**Drosophila melanogaster LD27581p (Syx13) [Q9VU45]**

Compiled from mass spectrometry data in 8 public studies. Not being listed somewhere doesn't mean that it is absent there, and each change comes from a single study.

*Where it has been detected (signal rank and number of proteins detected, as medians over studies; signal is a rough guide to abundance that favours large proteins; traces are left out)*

flight muscle | no. 1200 of 2200 (1 study)
testis | no. 2600 of 5700 (1 study)
head | no. 2500 of 5300 (3 studies, 2400 to 2600)
prepupa | no. 2900 of 6900 (1 study)

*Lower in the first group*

dissected guts of adult female Drosophila melanogaster; P. entomophila infection (16 h) vs uninfected: 1.7× (n=5)

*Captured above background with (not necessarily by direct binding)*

streptavidin pull-downs of biotinylated proteins from flies with pan-neuronal expression of TurboID-Rab2; active TurboID-Rab2 Q65L vs inactive TurboID-Rab2 S20N: 18× (n=4)